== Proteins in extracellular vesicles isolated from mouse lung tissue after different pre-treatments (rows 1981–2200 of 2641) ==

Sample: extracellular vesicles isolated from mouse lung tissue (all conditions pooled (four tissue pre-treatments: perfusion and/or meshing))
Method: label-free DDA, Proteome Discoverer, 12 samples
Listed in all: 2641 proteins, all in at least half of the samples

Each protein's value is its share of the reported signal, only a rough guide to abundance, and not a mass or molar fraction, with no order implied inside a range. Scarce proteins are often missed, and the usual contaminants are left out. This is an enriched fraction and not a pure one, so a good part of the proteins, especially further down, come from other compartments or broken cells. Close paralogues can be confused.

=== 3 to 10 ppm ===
Multidrug resistance-associated protein 1 (Abcc1): known location: cell membrane and basolateral cell membrane; Monoacylglycerol lipase ABHD6 (Abhd6): known location: late endosome membrane and lysosome; Actin-binding LIM protein 1 (Ablim1): known location: cytoplasm and cytoskeleton; Aconitate hydratase, mitochondrial (Aco2): known location: mitochondrion; Acyl-coenzyme A thioesterase 1 (Acot1): known location: cytoplasm and cytosol; ADAMTS-like protein 4 (Adamtsl4): known location: secreted and extracellular space; Adhesion G protein-coupled receptor L3 (Adgrl3): known location: cell membrane and postsynaptic cell membrane; Adhesion G protein-coupled receptor L4 (Adgrl4): known location: cell membrane; Putative adenosylhomocysteinase 3 (Ahcyl2): known location: cytoplasm and microsome; Aldo-keto reductase family 1 member A1 (Akr1a1): known location: cytoplasm and cytosol; Aldose reductase-related protein 2 (Akr1b8): known location: cytoplasm; Aldehyde dehydrogenase, cytosolic 1 (Aldh1a7): known location: cytoplasm.
Chitobiosyldiphosphodolichol beta-mannosyltransferase (Alg1): known location: endoplasmic reticulum; UDP-N-acetylglucosamine transferase subunit ALG13 (Alg13): known location: endoplasmic reticulum; UDP-N-acetylglucosamine transferase subunit ALG14 (Alg14): known location: endoplasmic reticulum; Rabankyrin-5 (Ankfy1): known location: cytoplasm and endosome membrane; Mineralization regulator ANKH (Ankh): known location: cell membrane; AP-1 complex subunit sigma-2 (Ap1s2): known location: Golgi and cytoplasmic vesicle membrane; AP-1 complex subunit sigma-3 (Ap1s3): known location: Golgi and cytoplasmic vesicle membrane; Apolipoprotein C-I (Apoc1): known location: secreted; Serine/threonine-protein kinase A-Raf (Araf); ADP-ribosylation factor-like protein 3 (Arl3): known location: Golgi and cytoplasm; Arylsulfatase B (Arsb): known location: lysosome and cell surface; V-type proton ATPase subunit C 2 (Atp6v1c2).
Tyrosine-protein kinase receptor UFO (Axl): known location: cell membrane; N-acetyllactosaminide beta-1,3-N-acetylglucosaminyltransferase 2 (B3GNT2): known location: Golgi; Beta-1,4-galactosyltransferase 4 (B4galt4): known location: Golgi and secreted; Bone morphogenetic protein receptor type-2 (Bmpr2): known location: cell membrane; Complement C1s-1 subcomponent (C1s2): known location: secreted and cell surface; Carbonic anhydrase 3 (Ca3): known location: cytoplasm; Carbonyl reductase [NADPH] 1 (Cbr1): known location: cytoplasm; B-cell receptor CD22 (Cd22): known location: cell membrane; Serine/threonine-protein kinase MRCK beta (Cdc42bpb): known location: cytoplasm and cell membrane; CUB domain-containing protein 1 (Cdcp1): known location: cell membrane; Cadherin-5 (Cdh5): known location: cell junction and adherens junction; Carbohydrate sulfotransferase 12 (Chst12): known location: Golgi.
Carbohydrate sulfotransferase 14 (Chst14): known location: Golgi; Chondroitin sulfate synthase 1 (Chsy1): known location: Golgi and secreted; H(+)/Cl(-) exchange transporter 5 (Clcn5): known location: Golgi and endosome membrane; H(+)/Cl(-) exchange transporter 7 (Clcn7): known location: lysosome; Battenin (Cln3): known location: lysosome and late endosome; Collagen alpha-1(XVIII) chain (Col18a1): known location: secreted and extracellular space; Carnitine O-palmitoyltransferase 1, liver isoform (Cpt1a): known location: mitochondrion; Protein CREG1 (Creg1): known location: secreted; Crk-like protein (Crkl); Citrate synthase, mitochondrial (Cs): known location: mitochondrion; Cullin-3 (Cul3): known location: nucleus and Golgi; Protein CASP (Cux1): known location: Golgi.
Cytoglobin (Cygb): known location: cytoplasm and nucleus; Lanosterol 14-alpha demethylase (Cyp51a1): known location: endoplasmic reticulum and microsome membrane; Cytohesin-3 (Cyth3): known location: cytoplasm and cytosol; Disabled homolog 2-interacting protein (Dab2ip): known location: cytoplasm and cell membrane; Probable ATP-dependent RNA helicase DDX17 (Ddx17): known location: nucleus and nucleolus; Probable ATP-dependent RNA helicase DDX6 (Ddx6): known location: cytoplasm and p-body; Dehydrogenase/reductase SDR family member 1 (Dhrs1): known location: endoplasmic reticulum; Short-chain dehydrogenase/reductase 3 (Dhrs3): known location: membrane; DnaJ homolog subfamily C member 25 (Dnajc25): known location: membrane; Protein C-mannosyl-transferase DPY19L3 (Dpy19l3): known location: endoplasmic reticulum; Cytoplasmic dynein 1 light intermediate chain 1 (Dync1li1): known location: cytoplasm and chromosome; ER degradation-enhancing alpha-mannosidase-like protein 3 (Edem3): known location: endoplasmic reticulum.
EGF-containing fibulin-like extracellular matrix protein 2 (Efemp2): known location: secreted and extracellular space; 116 kDa U5 small nuclear ribonucleoprotein component (Eftud2): known location: nucleus; Eukaryotic translation initiation factor 1A (Eif1a): known location: cytoplasm; Eukaryotic translation initiation factor 2 subunit 3, X-linked (Eif2s3x): known location: cytoplasm and cytosol; Eukaryotic translation initiation factor 3 subunit E (Eif3e): known location: cytoplasm and nucleus; Eukaryotic translation initiation factor 3 subunit L (Eif3l): known location: cytoplasm; Eukaryotic translation initiation factor 3 subunit M (Eif3m): known location: cytoplasm; Eukaryotic translation initiation factor 4E (Eif4e): known location: cytoplasm and p-body; Erythroid membrane-associated protein (Ermap): known location: cell membrane and cytoplasm; Exocyst complex component 5 (Exoc5): known location: cytoplasm and midbody; Exocyst complex component 8 (Exoc8): known location: cytoplasm and perinuclear region; Coagulation factor XI (F11): known location: secreted.
Fumarylacetoacetase (Fah); Tumor necrosis factor receptor superfamily member 6 (Fas): known location: cell membrane and membrane raft; L-fucose kinase (Fcsk); Fibrinogen alpha chain (Fga): known location: secreted; Peptidyl-prolyl cis-trans isomerase FKBP1A (Fkbp1a): known location: cytoplasm and cytosol; Formin-binding protein 1-like (Fnbp1l): known location: cytoplasm and cytoskeleton; Folate receptor beta (Folr2): known location: cell membrane; Frizzled-2 (Fzd2): known location: membrane and cell membrane; Lysosomal alpha-glucosidase (Gaa): known location: lysosome; N-acetylgalactosaminyltransferase 7 (Galnt7): known location: Golgi; Stalled ribosome sensor GCN1 (Gcn1): known location: cytoplasm; Mannose-1-phosphate guanylyltransferase catalytic subunit beta (Gmppb): known location: cytoplasm.
GMP reductase 2 (Gmpr2); Guanine nucleotide-binding protein G(z) subunit alpha (Gnaz): known location: membrane; N-acetylglucosamine-1-phosphotransferase subunits alpha/beta (Gnptab): known location: Golgi; Platelet glycoprotein Ib alpha chain (Gp1ba): known location: membrane; Platelet glycoprotein V (Gp5): known location: membrane; Glutathione peroxidase 3 (Gpx3): known location: secreted; Glutathione S-transferase Mu 4 (Gstm4): known location: cytoplasm; PTB domain-containing engulfment adapter protein 1 (Gulp1): known location: cytoplasm; E3 ubiquitin-protein ligase HECTD3 (Hectd3): known location: cytoplasm and perinuclear region; Huntingtin-interacting protein 1 (Hip1): known location: cytoplasm and nucleus; 60 kDa heat shock protein, mitochondrial (Hspd1): known location: mitochondrion; E3 ubiquitin-protein ligase HUWE1 (Huwe1): known location: cytoplasm and nucleus.
Insulin-degrading enzyme (Ide): known location: cytoplasm and cytosol; Iduronate 2-sulfatase (Ids): known location: lysosome; Insulin-like growth factor-binding protein 5 (Igfbp5): known location: secreted and cytoplasm; Interferon-inducible GTPase 1 (Iigp1): known location: cytoplasm and nucleus; Interleukin-1 receptor accessory protein (Il1rap): known location: cell membrane and secreted; Inosine-5'-monophosphate dehydrogenase 2 (Impdh2): known location: cytoplasm and nucleus; Ubiquitin-like protein ISG15 (Isg15): known location: cytoplasm and secreted; Inositol-3-phosphate synthase 1 (Isyna1): known location: cytoplasm; Potassium channel subfamily K member 1 (Kcnk1): known location: cell membrane and recycling endosome; Kinesin-1 heavy chain (Kif5b): known location: cytoplasm and cytoskeleton; LanC-like protein 2 (Lancl2): known location: nucleus and cytoplasm; Lipopolysaccharide-binding protein (Lbp): known location: secreted and cytoplasmic granule membrane.
Lipid droplet-associated hydrolase (Ldah): known location: lipid droplet and endoplasmic reticulum; Inner nuclear membrane protein Man1 (Lemd3): known location: nucleus; LIM and calponin homology domains-containing protein 1 (Limch1): known location: cytoplasm and cytoskeleton; Lysosomal acid lipase/cholesteryl ester hydrolase (Lipa): known location: lysosome; Serine/threonine-protein kinase LMTK2 (Lmtk2): known location: membrane; Lipoprotein lipase (Lpl): known location: cell membrane and secreted; Volume-regulated anion channel subunit LRRC8D (Lrrc8d): known location: cell membrane and endoplasmic reticulum; Latent-transforming growth factor beta-binding protein 3 (Ltbp3): known location: secreted and extracellular space; Lymphocyte antigen 75 (Ly75): known location: membrane; E3 ubiquitin-protein transferase MAEA (Maea): known location: cytoplasm and nucleus; Microtubule-associated protein 4 (Map4): known location: cytoplasm and cytoskeleton; Mitogen-activated protein kinase kinase kinase kinase 4 (Map4k4): known location: cytoplasm.
Mitogen-activated protein kinase 14 (Mapk14): known location: cytoplasm and nucleus; Microtubule-associated protein RP/EB family member 3 (Mapre3): known location: cytoplasm and cytoskeleton; Mannose-binding protein A (Mbl1): known location: secreted; Major facilitator superfamily domain-containing protein 3 (Mfsd3): known location: membrane; Beta-1,4-mannosyl-glycoprotein 4-beta-N-acetylglucosaminyltransferase (Mgat3): known location: Golgi; Protein LYRIC (Mtdh): known location: endoplasmic reticulum and nucleus; NADH-ubiquinone oxidoreductase chain 4 (Mtnd4): known location: mitochondrion; Myosin light chain 4 (Myl4); Asparagine--tRNA ligase, cytoplasmic (Nars1): known location: cytoplasm; Nucleoporin NDC1 (Ndc1): known location: nucleus and nuclear pore complex; NADH dehydrogenase [ubiquinone] iron-sulfur protein 4, mitochondrial (Ndufs4): known location: mitochondrion; Ribosyldihydronicotinamide dehydrogenase [quinone] (Nqo2): known location: cytoplasm.
Netrin-4 (Ntn4): known location: secreted and extracellular space; Nuclear pore membrane glycoprotein 210 (Nup210): known location: nucleus and nuclear pore complex; Olfactomedin-4 (Olfm4): known location: secreted and extracellular space; Oxysterol-binding protein 1 (Osbp): known location: cytoplasm and cytosol; Ig kappa chain V-V region T1 (P01637); Proliferation-associated protein 2G4 (Pa2g4): known location: cytoplasm and nucleus; Polyadenylate-binding protein 1 (Pabpc1): known location: cytoplasm and stress granule; Platelet-activating factor acetylhydrolase IB subunit alpha2 (Pafah1b2): known location: cytoplasm; Pyruvate carboxylase, mitochondrial (Pc): known location: mitochondrion; Poly(rC)-binding protein 1 (Pcbp1): known location: nucleus and cytoplasm; Procollagen C-endopeptidase enhancer 1 (Pcolce): known location: secreted; High affinity cAMP-specific and IBMX-insensitive 3',5'-cyclic phosphodiesterase 8A (Pde8a).
PDZ domain-containing protein 8 (Pdzd8): known location: endoplasmic reticulum; Astrocytic phosphoprotein PEA-15 (Pea15): known location: cytoplasm; GPI-N-acetylgalactosamine transferase PGAP4 (Pgap4): known location: Golgi; 6-phosphogluconolactonase (Pgls): known location: cytoplasm; Peptidoglycan recognition protein 1 (Pglyrp1): known location: cytoplasm and secreted; Piezo-type mechanosensitive ion channel component 1 (Piezo1): known location: endoplasmic reticulum and cell membrane; Phosphatidylinositol 5-phosphate 4-kinase type-2 beta (Pip4k2b): known location: endoplasmic reticulum and cell membrane; Phosphatidylinositol 4-phosphate 5-kinase type-1 gamma (Pip5k1c): known location: cell membrane and endomembrane system; Cytosolic phospholipase A2 (Pla2g4a): known location: cytoplasm and Golgi; Phospholipase D2 (Pld2): known location: cell membrane; Protein O-glucosyltransferase 2 (Poglut2): known location: endoplasmic reticulum; Inorganic pyrophosphatase (Ppa1): known location: cytoplasm.
Serine/threonine-protein phosphatase PP1-gamma catalytic subunit (Ppp1cc): known location: cytoplasm and nucleus; Serine/threonine-protein phosphatase 2A 56 kDa regulatory subunit gamma isoform (Ppp2r5c): known location: nucleus and chromosome; Serine/threonine-protein phosphatase 6 regulatory subunit 1 (Ppp6r1): known location: cytoplasm; cAMP-dependent protein kinase catalytic subunit alpha (Prkaca): known location: cytoplasm and cell membrane; Ribose-phosphate pyrophosphokinase 2 (Prps2); Protein PRRC1 (Prrc1): known location: Golgi and cytoplasm; 26S proteasome regulatory subunit 6A (Psmc3): known location: cytoplasm and nucleus; Phosphatidylserine synthase 1 (Ptdss1): known location: endoplasmic reticulum; Prostaglandin G/H synthase 2 (Ptgs2): known location: microsome membrane and endoplasmic reticulum; Serine/threonine-protein phosphatase 2A activator (Ptpa): known location: cytoplasm and nucleus; Sulfhydryl oxidase 1 (Qsox1): known location: Golgi and secreted; Ras-related protein Rab-18 (Rab18): known location: endoplasmic reticulum and Golgi.
Ras-related protein Rab-21 (Rab21): known location: endoplasmic reticulum and Golgi; Serine hydrolase RBBP9 (Rbbp9); Retinol dehydrogenase 12 (Rdh12); Reversion-inducing cysteine-rich protein with Kazal motifs (Reck): known location: cell membrane; Large ribosomal subunit protein uL14 (Rpl23): known location: cytoplasm; Large ribosomal subunit protein uL29 (Rpl35): known location: cytoplasm; Small ribosomal subunit protein eS19 (Rps19): known location: cytoplasm and nucleus; Ribosomal protein S6 kinase alpha-3 (Rps6ka3): known location: nucleus and cytoplasm; RuvB-like 2 (Ruvbl2): known location: nucleus and nucleoplasm; Protein S100-A14 (S100a14): known location: cytoplasm; Syndecan-1 (Sdc1): known location: membrane and secreted; Vesicle-trafficking protein SEC22b (Sec22b): known location: endoplasmic reticulum and Golgi.
Protein transport protein Sec31A (Sec31a): known location: cytoplasm and cytoplasmic vesicle; P-selectin (Selp): known location: cell membrane; Surfactant-associated protein 2 (Sfta2): known location: secreted and cytoplasmic vesicle; SH3 domain-binding protein 4 (Sh3bp4): known location: membrane and clathrin-coated pit; Tyrosine-protein phosphatase non-receptor type substrate 1 (Sirpa): known location: membrane; Solute carrier family 15 member 1 (Slc15a1): known location: apical cell membrane; Mitochondrial carnitine/acylcarnitine carrier protein (Slc25a20): known location: mitochondrion; Mitochondrial adenyl nucleotide antiporter SLC25A24 (Slc25a24): known location: mitochondrion; Electrogenic sodium bicarbonate cotransporter 4 (Slc4a5): known location: apical cell membrane and basolateral cell membrane; Sodium-dependent noradrenaline transporter (Slc6a2): known location: cell membrane and cell projection; Sodium- and chloride-dependent taurine transporter (Slc6a6): known location: cell membrane; Cationic amino acid transporter 2 (Slc7a2): known location: cell membrane.
Y+L amino acid transporter 2 (Slc7a6): known location: cell membrane; Sorting nexin-1 (Snx1): known location: endosome membrane and Golgi; Sorting nexin-3 (Snx3): known location: early endosome and cytoplasmic vesicle; Serine/arginine-rich splicing factor 2 (Srsf2): known location: nucleus and nucleoplasm; CMP-N-acetylneuraminate-beta-galactosamide-alpha-2,3-sialyltransferase 1 (St3gal1): known location: Golgi and secreted; CMP-N-acetylneuraminate-beta-galactosamide-alpha-2,3-sialyltransferase 4 (St3gal4): known location: Golgi; Serine/threonine-protein kinase 24 (Stk24): known location: cytoplasm and nucleus; E3 ubiquitin-protein ligase CHIP (Stub1): known location: cytoplasm and nucleus; Transforming acidic coiled-coil-containing protein 1 (Tacc1): known location: cytoplasm and nucleus; Tectonic-1 (Tctn1): known location: cytoplasm and cytoskeleton; Tectonin beta-propeller repeat-containing protein 1 (Tecpr1): known location: cytoplasmic vesicle and autophagosome membrane; Transforming growth factor beta-1 proprotein (Tgfb1): known location: secreted and extracellular space.
Thrombospondin type-1 domain-containing protein 4 (Thsd4): known location: secreted and extracellular space; Membralin (Tmem259): known location: endoplasmic reticulum; Protein O-mannosyl-transferase TMTC4 (Tmtc4): known location: membrane and endoplasmic reticulum; Thioredoxin-related transmembrane protein 1 (Tmx1): known location: endoplasmic reticulum and mitochondrion; TOM1-like protein 1 (Tom1l1): known location: Golgi and endosome membrane; TOM1-like protein 2 (Tom1l2); Two pore calcium channel protein 1 (Tpcn1): known location: lysosome and endosome membrane; UDP-N-acetylhexosamine pyrophosphorylase-like protein 1 (Uap1l1); Ubiquilin-1 (Ubqln1): known location: nucleus and cytoplasm; General vesicular transport factor p115 (Uso1): known location: cytoplasm and cytosol; Vang-like protein 1 (Vangl1): known location: cell membrane; Valine--tRNA ligase (Vars1).
WW domain-binding protein 2 (Wbp2): known location: cytoplasm and nucleus; Protein YIPF2 (Yipf2): known location: Golgi and late endosome membrane; Protrudin (Zfyve27): known location: recycling endosome membrane and endoplasmic reticulum; Zyxin (Zyx): known location: cytoplasm and cytoskeleton.